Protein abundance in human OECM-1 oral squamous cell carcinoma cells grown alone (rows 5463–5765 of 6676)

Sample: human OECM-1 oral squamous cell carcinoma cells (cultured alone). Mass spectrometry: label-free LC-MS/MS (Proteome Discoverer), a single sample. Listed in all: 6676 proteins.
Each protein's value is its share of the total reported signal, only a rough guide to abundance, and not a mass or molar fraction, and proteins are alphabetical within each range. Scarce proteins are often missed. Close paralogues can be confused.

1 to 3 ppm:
gene_name	protein_id	description
ABCD1	P33897	ATP-binding cassette sub-family D member 1
ABLIM1	O14639	Actin-binding LIM protein 1
ABTB2	Q8N961	Ankyrin repeat and BTB/POZ domain-containing protein 2
ACOT11	Q8WXI4	Acyl-coenzyme A thioesterase 11
ACP6	Q9NPH0	Lysophosphatidic acid phosphatase type 6
ACVR1	Q04771	Activin receptor type-1
ADAT1	Q9BUB4	tRNA-specific adenosine deaminase 1
AKR1B10	O60218	Aldo-keto reductase family 1 member B10
ALDH3B1	P43353	Aldehyde dehydrogenase family 3 member B1
ANTKMT	Q9BQD7	Adenine nucleotide translocase lysine N-methyltransferase
ANTXR2	P58335	Anthrax toxin receptor 2
AP1AR	Q63HQ0	AP-1 complex-associated regulatory protein
AP1S2	P56377	AP-1 complex subunit sigma-2
AP4B1	Q9Y6B7	AP-4 complex subunit beta-1
AP5S1	Q9NUS5	AP-5 complex subunit sigma-1
APBA3	O96018	Amyloid-beta A4 precursor protein-binding family A member 3
APBB2	Q92870	Amyloid beta precursor protein binding family B member 2
ARHGAP27	Q6ZUM4	Rho GTPase-activating protein 27
ARHGEF11	O15085	Rho guanine nucleotide exchange factor 11
ARLN	Q8WVX3	Sarcoplasmic/endoplasmic reticulum calcium ATPase regulator ARLN
ATG2B	Q96BY7	Autophagy-related protein 2 homolog B
ATP12A	P54707	Potassium-transporting ATPase alpha chain 2
ATP2B2	Q01814	Plasma membrane calcium-transporting ATPase 2
B4GALT4	O60513	Beta-1,4-galactosyltransferase 4
BAD	Q92934	Bcl2-associated agonist of cell death
BCL2L12	Q9HB09	Bcl-2-like protein 12
BECN1	Q14457	Beclin-1
BID	P55957	BH3-interacting domain death agonist
BIRC5	O15392	Baculoviral IAP repeat-containing protein 5
BLOC1S2	Q6QNY1	Biogenesis of lysosome-related organelles complex 1 subunit 2
BLOC1S4	Q9NUP1	Biogenesis of lysosome-related organelles complex 1 subunit 4
BLOC1S5	Q8TDH9	Biogenesis of lysosome-related organelles complex 1 subunit 5
BOLA1	Q9Y3E2	BolA-like protein 1
BORCS6	Q96GS4	BLOC-1-related complex subunit 6
BPHL	Q86WA6	Serine hydrolase BPHL
BRD9	Q9H8M2	Bromodomain-containing protein 9
BRF1	Q92994	Transcription factor IIIB 90 kDa subunit
BTBD1	Q9H0C5	BTB/POZ domain-containing protein 1
C1orf43	Q9BWL3	Protein C1orf43
C7orf25	Q9BPX7	UPF0415 protein C7orf25
CACUL1	Q86Y37	CDK2-associated and cullin domain-containing protein 1
CAMKK2	Q96RR4	Calcium/calmodulin-dependent protein kinase kinase 2
CAMLG	P49069	Guided entry of tail-anchored proteins factor CAMLG
CBLB	Q13191	E3 ubiquitin-protein ligase CBL-B
CBLL1	Q75N03	E3 ubiquitin-protein ligase Hakai
CCM2	Q9BSQ5	Cerebral cavernous malformations 2 protein
CCNC	P24863	Cyclin-C
CCNY	Q8ND76	Cyclin-Y
CDC37L1	Q7L3B6	Hsp90 co-chaperone Cdc37-like 1
CDC42EP1	Q00587	Cdc42 effector protein 1
CDIN1	Q9Y2V0	CDAN1-interacting nuclease 1
CDKN2B	P42772	Cyclin-dependent kinase 4 inhibitor B
CENPM	Q9NSP4	Centromere protein M
CENPV	Q7Z7K6	Centromere protein V
CEP350	Q5VT06	Centrosome-associated protein 350
CFB	P00751	Complement factor B
CHIC2	Q9UKJ5	Cysteine-rich hydrophobic domain-containing protein 2
CIC	Q96RK0	Protein capicua homolog
CINP	Q9BW66	Cyclin-dependent kinase 2-interacting protein
CIZ1	Q9ULV3	Cip1-interacting zinc finger protein
CLCN3	P51790	H(+)/Cl(-) exchange transporter 3
CLCN7	P51798	H(+)/Cl(-) exchange transporter 7
CLSTN1	O94985	Calsyntenin-1
CLU	P10909	Clusterin
CNKSR1	Q969H4	Connector enhancer of kinase suppressor of ras 1
COL6A1	P12109	Collagen alpha-1(VI) chain
CPEB4	Q17RY0	Cytoplasmic polyadenylation element-binding protein 4
CRAMP1	Q96RY5	Protein cramped-like
CRBN	Q96SW2	Protein cereblon
CRELD2	Q6UXH1	Protein disulfide isomerase CRELD2
CSTA	P01040	Cystatin-A
CYB5R4	Q7L1T6	Cytochrome b5 reductase 4
CYTH2	Q99418	Cytohesin-2
CYTH3	O43739	Cytohesin-3
DCUN1D3	Q8IWE4	DCN1-like protein 3
DDI1	Q8WTU0	Protein DDI1 homolog 1
DDX59	Q5T1V6	Probable ATP-dependent RNA helicase DDX59
DECR2	Q9NUI1	Peroxisomal 2,4-dienoyl-CoA reductase [(3E)-enoyl-CoA-producing]
DENND2B	P78524	DENN domain-containing protein 2B
DFFB	O76075	DNA fragmentation factor subunit beta
DNAL1	Q4LDG9	Dynein axonemal light chain 1
DSC2	Q02487	Desmocollin-2
EAPP	Q56P03	E2F-associated phosphoprotein
ECHDC3	Q96DC8	Enoyl-CoA hydratase domain-containing protein 3, mitochondrial
EFEMP1	Q12805	EGF-containing fibulin-like extracellular matrix protein 1
EFNA1	P20827	Ephrin-A1
ELOVL7	A1L3X0	Very long chain fatty acid elongase 7
ENPP1	P22413	Ectonucleotide pyrophosphatase/phosphodiesterase family member 1
ERCC3	P19447	General transcription and DNA repair factor IIH helicase/translocase subunit XPB
ERCC5	P28715	DNA excision repair protein ERCC-5
ETS1	P14921	Protein C-ets-1
FAM169A	Q9Y6X4	Soluble lamin-associated protein of 75 kDa
FAS	P25445	Tumor necrosis factor receptor superfamily member 6
FBXL15	Q9H469	F-box/LRR-repeat protein 15
FBXL20	Q96IG2	F-box/LRR-repeat protein 20
FBXO30	Q8TB52	F-box only protein 30
FBXW11	Q9UKB1	F-box/WD repeat-containing protein 11
FGD4	Q96M96	FYVE, RhoGEF and PH domain-containing protein 4
FGFBP1	Q14512	Fibroblast growth factor-binding protein 1
FHIP1A	Q05DH4	FHF complex subunit HOOK-interacting protein 1A
FOXO3	O43524	Forkhead box protein O3
GABARAPL1	Q9H0R8	Gamma-aminobutyric acid receptor-associated protein-like 1
GGNBP2	Q9H3C7	Gametogenetin-binding protein 2
GMEB2	Q9UKD1	Glucocorticoid modulatory element-binding protein 2
GMIP	Q9P107	GEM-interacting protein
GNA12	Q03113	Guanine nucleotide-binding protein subunit alpha-12
GON4L	Q3T8J9	GON-4-like protein
GORAB	Q5T7V8	RAB6-interacting golgin
GPATCH1	Q9BRR8	G patch domain-containing protein 1
GPT2	Q8TD30	Alanine aminotransferase 2
GRPEL2	Q8TAA5	GrpE protein homolog 2, mitochondrial
GSTCD	Q8NEC7	Glutathione S-transferase C-terminal domain-containing protein
GSTT2B	P0CG30	Glutathione S-transferase theta-2B
GTF2A1	P52655	Transcription initiation factor IIA subunit 1
GTPBP8	Q8N3Z3	GTP-binding protein 8
HAUS1	Q96CS2	HAUS augmin-like complex subunit 1
HMG20A	Q9NP66	High mobility group protein 20A
HPSE	Q9Y251	Heparanase
HYI	Q5T013	Putative hydroxypyruvate isomerase
IFRD2	Q12894	Interferon-related developmental regulator 2
IL13RA1	P78552	Interleukin-13 receptor subunit alpha-1
IMPACT	Q9P2X3	Protein IMPACT
INPP1	P49441	Inositol polyphosphate 1-phosphatase
ISCA2	Q86U28	Iron-sulfur cluster assembly 2 homolog, mitochondrial
ISY1	Q9ULR0	Pre-mRNA-splicing factor ISY1 homolog
ITGB5	P18084	Integrin beta-5
ITPRIP	Q8IWB1	Inositol 1,4,5-trisphosphate receptor-interacting protein
JMJD4	Q9H9V9	2-oxoglutarate and iron-dependent oxygenase JMJD4
KAT2A	Q92830	Histone acetyltransferase KAT2A
KCTD3	Q9Y597	BTB/POZ domain-containing protein KCTD3
KIAA1191	Q96A73	Putative monooxygenase p33MONOX
KIF18A	Q8NI77	Kinesin-like protein KIF18A
KIF20B	Q96Q89	Kinesin-like protein KIF20B
KLHL11	Q9NVR0	Kelch-like protein 11
LIPE	Q05469	Hormone-sensitive lipase
LRG1	P02750	Leucine-rich alpha-2-glycoprotein
LTBR	P36941	Tumor necrosis factor receptor superfamily member 3
LYRM2	Q9NU23	LYR motif-containing protein 2
LZTR1	Q8N653	Leucine-zipper-like transcriptional regulator 1
MADD	Q8WXG6	MAP kinase-activating death domain protein
MAFK	O60675	Transcription factor MafK
MALSU1	Q96EH3	Mitochondrial assembly of ribosomal large subunit protein 1
MALT1	Q9UDY8	Mucosa-associated lymphoid tissue lymphoma translocation protein 1
MAPK7	Q13164	Mitogen-activated protein kinase 7
MARF1	Q9Y4F3	Meiosis regulator and mRNA stability factor 1
MAX	P61244	Protein max
MED11	Q9P086	Mediator of RNA polymerase II transcription subunit 11
MED13L	Q71F56	Mediator of RNA polymerase II transcription subunit 13-like
MELK	Q14680	Maternal embryonic leucine zipper kinase
METTL14	Q9HCE5	N(6)-adenosine-methyltransferase non-catalytic subunit METTL14
METTL17	Q9H7H0	Ribosome assembly protein METTL17, mitochondrial
METTL9	Q9H1A3	Protein-L-histidine N-pros-methyltransferase
MGRN1	O60291	E3 ubiquitin-protein ligase MGRN1
MIEN1	Q9BRT3	Migration and invasion enhancer 1
MINK1	Q8N4C8	Misshapen-like kinase 1
MMP15	P51511	Matrix metalloproteinase-15
MRPL33	O75394	Large ribosomal subunit protein bL33m
MRPL57	Q9BQC6	Large ribosomal subunit protein mL63
NADSYN1	Q6IA69	Glutamine-dependent NAD(+) synthetase
NAGA	P17050	Alpha-N-acetylgalactosaminidase
NAT14	Q8WUY8	Probable N-acetyltransferase 14
NCBP2AS2	Q69YL0	Protein NCBP2AS2
NCS1	P62166	Neuronal calcium sensor 1
NDFIP2	Q9NV92	NEDD4 family-interacting protein 2
NEDD9	Q14511	Enhancer of filamentation 1
NEK1	Q96PY6	Serine/threonine-protein kinase Nek1
NF1	P21359	Neurofibromin
NFIL3	Q16649	Nuclear factor interleukin-3-regulated protein
NFRKB	Q6P4R8	Nuclear factor related to kappa-B-binding protein
NIBAN1	Q9BZQ8	Protein Niban 1
NKIRAS1	Q9NYS0	NF-kappa-B inhibitor-interacting Ras-like protein 1
NME2P1	O60361	Putative nucleoside diphosphate kinase
NOL3	O60936	Nucleolar protein 3
NOL8	Q76FK4	Nucleolar protein 8
NSMAF	Q92636	Protein FAN
NSMCE3	Q96MG7	Non-structural maintenance of chromosomes element 3 homolog
NTHL1	P78549	Endonuclease III-like protein 1
NUFIP1	Q9UHK0	FMR1-interacting protein NUFIP1
OGFOD2	Q6N063	2-oxoglutarate and iron-dependent oxygenase domain-containing protein 2
OIP5	O43482	Protein Mis18-beta
PAM	P19021	Peptidyl-glycine alpha-amidating monooxygenase
PAN2	Q504Q3	PAN2-PAN3 deadenylation complex catalytic subunit PAN2
PAN3	Q58A45	PAN2-PAN3 deadenylation complex subunit PAN3
PANK3	Q9H999	Pantothenate kinase 3
PASK	Q96RG2	PAS domain-containing serine/threonine-protein kinase
PDK2	Q15119	[Pyruvate dehydrogenase (acetyl-transferring)] kinase isozyme 2, mitochondrial
PDZD8	Q8NEN9	PDZ domain-containing protein 8
PEX5	P50542	Peroxisomal targeting signal 1 receptor
PHRF1	Q9P1Y6	PHD and RING finger domain-containing protein 1
PKMYT1	Q99640	Membrane-associated tyrosine- and threonine-specific cdc2-inhibitory kinase
PLEKHM2	Q8IWE5	Pleckstrin homology domain-containing family M member 2
PNISR	Q8TF01	Arginine/serine-rich protein PNISR
POLR1D	P0DPB6	DNA-directed RNA polymerases I and III subunit RPAC2
POMGNT2	Q8NAT1	Protein O-linked-mannose beta-1,4-N-acetylglucosaminyltransferase 2
PRDM10	Q9NQV6	PR domain zinc finger protein 10
PUS3	Q9BZE2	tRNA pseudouridine(38/39) synthase
RAD54L2	Q9Y4B4	Helicase ARIP4
RANGRF	Q9HD47	Ran guanine nucleotide release factor
RASA3	Q14644	Ras GTPase-activating protein 3
RASSF8	Q8NHQ8	Ras association domain-containing protein 8
RBSN	Q9H1K0	Rabenosyn-5
RCE1	Q9Y256	CAAX prenyl protease 2
RELL1	Q8IUW5	RELT-like protein 1
RGL2	O15211	Ral guanine nucleotide dissociation stimulator-like 2
RLIG1	Q8N999	RNA ligase 1
RMC1	Q96DM3	Regulator of MON1-CCZ1 complex
RNF167	Q9H6Y7	E3 ubiquitin-protein ligase RNF167
RNF170	Q96K19	E3 ubiquitin-protein ligase RNF170
RNF185	Q96GF1	E3 ubiquitin-protein ligase RNF185
RPF1	Q9H9Y2	Ribosome production factor 1
RPL10L	Q96L21	Ribosomal protein uL16-like
RPP21	Q9H633	Ribonuclease P protein subunit p21
RPS6KA5	O75582	Ribosomal protein S6 kinase alpha-5
RPUSD3	Q6P087	Mitochondrial mRNA pseudouridine synthase RPUSD3
RRM2B	Q7LG56	Ribonucleoside-diphosphate reductase subunit M2 B
RRN3	Q9NYV6	RNA polymerase I-specific transcription initiation factor RRN3
RSPRY1	Q96DX4	RING finger and SPRY domain-containing protein 1
RTN1	Q16799	Reticulon-1
RUNDC1	Q96C34	RUN domain-containing protein 1
SACS	Q9NZJ4	Sacsin
SASS6	Q6UVJ0	Spindle assembly abnormal protein 6 homolog
SAYSD1	Q9NPB0	SAYSvFN domain-containing protein 1
SCD5	Q86SK9	Stearoyl-CoA desaturase 5
SCNM1	Q9BWG6	Sodium channel modifier 1
SCYL3	Q8IZE3	Protein-associating with the carboxyl-terminal domain of ezrin
SELENOF	O60613	Selenoprotein F
SELENOS	Q9BQE4	Selenoprotein S
SEPTIN14	Q6ZU15	Septin-14
SFRP1	Q8N474	Secreted frizzled-related protein 1
SFT2D2	O95562	Vesicle transport protein SFT2B
SHROOM3	Q8TF72	Protein Shroom3
SIX4	Q9UIU6	Homeobox protein SIX4
SLC12A4	Q9UP95	Solute carrier family 12 member 4
SLC1A3	P43003	Excitatory amino acid transporter 1
SLC25A29	Q8N8R3	Mitochondrial basic amino acids transporter
SLC39A1	Q9NY26	Zinc transporter ZIP1
SLC39A6	Q13433	Zinc transporter ZIP6
SLC7A6	Q92536	Y+L amino acid transporter 2
SLC8A1	P32418	Sodium/calcium exchanger 1
SLPI	P03973	Antileukoproteinase
SMARCA1	P28370	SWI/SNF-related matrix-associated actin-dependent regulator of chromatin subfamily A member 1
SMIM20	Q8N5G0	Small integral membrane protein 20
SNAI2	O43623	Zinc finger protein SNAI2
SNAPC3	Q92966	snRNA-activating protein complex subunit 3
SPIRE1	Q08AE8	Protein spire homolog 1
SSBP3	Q9BWW4	Single-stranded DNA-binding protein 3
ST7	Q9NRC1	Suppressor of tumorigenicity 7 protein
STRADA	Q7RTN6	STE20-related kinase adapter protein alpha
STX18	Q9P2W9	Syntaxin-18
SUPT7L	O94864	STAGA complex 65 subunit gamma
SYNRG	Q9UMZ2	Synergin gamma
SYTL2	Q9HCH5	Synaptotagmin-like protein 2
TAF12	Q16514	Transcription initiation factor TFIID subunit 12
TAPBPL	Q9BX59	Tapasin-related protein
TATDN3	Q17R31	Deoxyribonuclease TATDN3
TBC1D10A	Q9BXI6	TBC1 domain family member 10A
TFAP2D	Q7Z6R9	Transcription factor AP-2-delta
TFPI	P10646	Tissue factor pathway inhibitor
THAP12	O43422	52 kDa repressor of the inhibitor of the protein kinase
TICAM1	Q8IUC6	TIR domain-containing adapter molecule 1
TLCD3A	Q8TBR7	TLC domain-containing protein 3A
TMBIM1	Q969X1	Protein lifeguard 3
TMEM102	Q8N9M5	Transmembrane protein 102
TMEM161A	Q9NX61	Transmembrane protein 161A
TMEM238	C9JI98	Transmembrane protein 238
TMEM248	Q9NWD8	Transmembrane protein 248
TMEM87B	Q96K49	Transmembrane protein 87B
TNFRSF12A	Q9NP84	Tumor necrosis factor receptor superfamily member 12A
TOR2A	Q5JU69	Torsin-2A
TRAPPC11	Q7Z392	Trafficking protein particle complex subunit 11
TRIM62	Q9BVG3	E3 ubiquitin-protein ligase TRIM62
TSKU	Q8WUA8	Tsukushi
TSPYL4	Q9UJ04	Testis-specific Y-encoded-like protein 4
TTL	Q8NG68	Tubulin--tyrosine ligase
TTYH3	Q9C0H2	Protein tweety homolog 3
TUBB2B	Q9BVA1	Tubulin beta-2B chain
TXN2	Q99757	Thioredoxin, mitochondrial
TYW3	Q6IPR3	tRNA wybutosine-synthesizing protein 3 homolog
UBA52	P62987	Ubiquitin-ribosomal protein eL40 fusion protein
UCK1	Q9HA47	Uridine-cytidine kinase 1
UIMC1	Q96RL1	BRCA1-A complex subunit RAP80
UNC93B1	Q9H1C4	Protein unc-93 homolog B1
UQCRH	P07919	Cytochrome b-c1 complex subunit 6, mitochondrial
USF2	Q15853	Upstream stimulatory factor 2
USP34	Q70CQ2	Ubiquitin carboxyl-terminal hydrolase 34
VAMP2	P63027	Vesicle-associated membrane protein 2
VAV3	Q9UKW4	Guanine nucleotide exchange factor VAV3
VMA22	Q96NT0	Vacuolar ATPase assembly protein VMA22
VPS36	Q86VN1	Vacuolar protein-sorting-associated protein 36
VPS37A	Q8NEZ2	Vacuolar protein sorting-associated protein 37A
VPS39	Q96JC1	Vam6/Vps39-like protein
VPS41	P49754	Vacuolar protein sorting-associated protein 41 homolog
WDR46	O15213	WD repeat-containing protein 46
WDR59	Q6PJI9	GATOR2 complex protein WDR59
WDR76	Q9H967	WD repeat-containing protein 76
YBEY	P58557	Endoribonuclease YbeY
ZCCHC3	Q9NUD5	Zinc finger CCHC domain-containing protein 3
ZFAND6	Q6FIF0	AN1-type zinc finger protein 6
ZFYVE1	Q9HBF4	Zinc finger FYVE domain-containing protein 1
ZFYVE19	Q96K21	Abscission/NoCut checkpoint regulator
ZMYM4	Q5VZL5	Zinc finger MYM-type protein 4
ZNF384	Q8TF68	Zinc finger protein 384
ZZZ3	Q8IYH5	ZZ-type zinc finger-containing protein 3